== PS 44:8 ==

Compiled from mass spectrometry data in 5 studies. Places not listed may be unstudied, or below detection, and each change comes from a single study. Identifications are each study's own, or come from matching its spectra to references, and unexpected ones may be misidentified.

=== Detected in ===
- brain (Mus musculus); 2 studies
- skeletal muscle (Mus musculus); 2 studies
- eye (Mus musculus); 1 study
- testis (Mus musculus); 1 study
- epididymal adipose tissue (Mus musculus); 1 study
- cerebral cortex (Mus musculus); 1 study
- liver (Mus musculus); 1 study
- cerebellum (Mus musculus); 1 study
- hypothalamus (Mus musculus); 1 study
- spinal cord (Mus musculus); 1 study

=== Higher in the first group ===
- Fads2 knockout vs wild type [brain of 8-10 week old male C57BL/6J mice]: 3.4-fold (n=3)
- aged (112 weeks) vs young (8 weeks) [cerebral cortex of male C57BL/6J mice]: 2-fold (n=5)
- Fads2 knockout vs wild type [skeletal muscle of 8-10 week old male C57BL/6J mice]: 3.6-fold (n=3)
- Fads2 knockout vs wild type [testis of 8-10 week old male C57BL/6J mice]: 2.6-fold (n=3)

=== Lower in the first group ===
- aged (112 weeks) vs young (8 weeks) [liver of male C57BL/6J mice]: 1.6-fold (n=5)